## COX5A, Cytochrome c oxidase polypeptide Va, Gallus gallus

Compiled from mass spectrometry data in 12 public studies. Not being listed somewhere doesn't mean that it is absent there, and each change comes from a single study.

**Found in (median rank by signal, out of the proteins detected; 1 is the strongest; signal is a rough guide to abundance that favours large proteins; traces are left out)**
midbrain | rank 56 of 5800 (1 study)
liver | rank 120 of 3300 (2 studies, 57 to 170)
brain | rank 180 of 6300 (1 study)
skeletal muscle | rank 170 of 1000 (1 study)
DT40 cells | rank 780 of 4100 (1 study)
breast muscle | rank 500 of 840 (2 studies, 190 to 820)
embryonic fibroblasts | rank 1200 of 2300 (1 study)
chondrogenic micromass culture | rank 2200 of 5900 (1 study)
bursa of Fabricius (Gallus gallus with Reticuloendotheliosis virus) | rank 3100 of 5600 (1 study)

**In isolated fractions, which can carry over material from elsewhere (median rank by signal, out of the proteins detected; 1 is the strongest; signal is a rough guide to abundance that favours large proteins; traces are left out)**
pectoralis major muscle, sarcoplasmic reticulum | rank 66 of 1700 (1 study)

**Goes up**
day 6 vs day 1 of chondrogenic culture [chondrogenic micromass cultures from chicken embryonic limb bud chondroprogenitor cells]: 1.6-fold (n=3)

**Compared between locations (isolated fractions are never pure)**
migrasomes (trypsin) vs cell body [Gallus gallus embryo cells]: 2.8-fold higher (n=2)